CAR 9:0

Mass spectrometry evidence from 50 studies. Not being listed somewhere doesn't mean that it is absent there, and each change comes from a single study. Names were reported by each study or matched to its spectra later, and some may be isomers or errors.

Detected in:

blood plasma (Homo sapiens) [15 studies]
blood serum (Homo sapiens) [7 studies]
feces (Homo sapiens) [3 studies]
liver (Mus musculus) [3 studies]
urine (Homo sapiens) [2 studies]
left ventricle (Homo sapiens) [2 studies]
heart (Mus musculus) [2 studies]
blood serum (Rattus norvegicus) [2 studies]
right ventricle (Rattus norvegicus) [2 studies]
feces (microbial community with Homo sapiens) [2 studies]
blood serum (Bos taurus) [1 study]
skeletal muscle (Bos taurus) [1 study]
embryo (Caenorhabditis elegans) [1 study]
embryo (Danio rerio) [1 study]
blood serum (Homo sapiens with Plasmodium falciparum) [1 study]
subcutaneous adipose tissue (Homo sapiens) [1 study]
visceral adipose tissue (Homo sapiens) [1 study]
jejunum lumen (Homo sapiens) [1 study]
induced pluripotent stem cells (Homo sapiens) [1 study]
pluripotent stem cells (Homo sapiens) [1 study]
definitive endoderm (Homo sapiens) [1 study]
anterior foregut endoderm (Homo sapiens) [1 study]
lung progenitor cells (Homo sapiens) [1 study]
thyroid (Homo sapiens) [1 study]
BT-474 cells (Homo sapiens) [1 study]
MCF7 cells (Homo sapiens) [1 study]
MDA-MB-468 cells (Homo sapiens) [1 study]
SUM159PT cells (Homo sapiens) [1 study]
liver (Macaca fascicularis) [1 study]
blood serum (Mus musculus) [1 study]
hypothalamus (Mus musculus) [1 study]
nucleus accumbens (Mus musculus) [1 study]
blood plasma (Mus musculus) [1 study]
skeletal muscle (Mus musculus) [1 study]
brain (Mus musculus) [1 study]
blood serum (Oncorhynchus mykiss) [1 study]
blood plasma (Rattus norvegicus) [1 study]
hippocampus (Rattus norvegicus) [1 study]
heart (Rattus norvegicus) [1 study]
kidney (Rattus norvegicus) [1 study]
lung (Rattus norvegicus) [1 study]
liver (Rattus norvegicus) [1 study]
brown adipose tissue (Rattus norvegicus) [1 study]

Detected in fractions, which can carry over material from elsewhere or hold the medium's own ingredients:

endometrial mesenchymal stem cells, culture medium (Homo sapiens) [1 study]
HT-29 cells, culture medium (Homo sapiens) [1 study]
Caco-2 cells, culture medium (Homo sapiens) [1 study]

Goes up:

serum of male student race walkers; immediately after race walking vs before exercise: 1.9× (n=19)
cecal contents of 129S1/SvImJ mice; metronidazole vs placebo, both on high-fat diet: quantified only in 129J HFD metronidazole (n=4)
cecal contents of 129S1/SvImJ mice; vancomycin vs placebo, both on high-fat diet: quantified only in 129J HFD vancomycin (n=4)
cecal contents of C57BL/6J mice; metronidazole vs placebo, both on high-fat diet: quantified only in B6 HFD metronidazole (n=4)
stool of healthy adult volunteers; exclusive enteral nutrition diet vs omnivore diet: 14× (n=10)
liver of adult female NSG mice; Fasnall (1 h) vs control: 3.5× (n=3)
liver of adult female NSG mice; Fasnall (6 h) vs control: 2.5× (n=3)
urine of adult human donors; Alport syndrome vs diabetic kidney disease: 2.3× (n=15)

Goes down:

plasma of 129S6/SvEvTac mice from Taconic Farms; high-fat diet with placebo vs chow diet: 9× (n=4)
blood plasma of healthy adults with overweight or obesity; low-dose glucagon infusion 4 h vs before infusion: 1.8× (n=11)
serum of adult humans with gallstone disease vs serum of adult humans; gallstone disease with Liver-Gallbladder Damp-Heat syndrome vs healthy: 1.5× (n=28)
embryos of Caenorhabditis elegans; parental P. vranovensis exposure vs parental E. coli HB101: 2.5× (n=2)
feces of infants and young children; age 2 months vs birth: 3.1× (n=40)
feces of infants and young children; age 6 months vs birth: 4.2× (n=40)
feces of infants and young children; age 24 months vs birth: 34× (n=40)
urine of adult human donors; diabetic kidney disease vs healthy control: 4× (n=15)
urine of adult humans; gallstone disease with Liver Qi Stagnation vs healthy: 2.5× (n=30)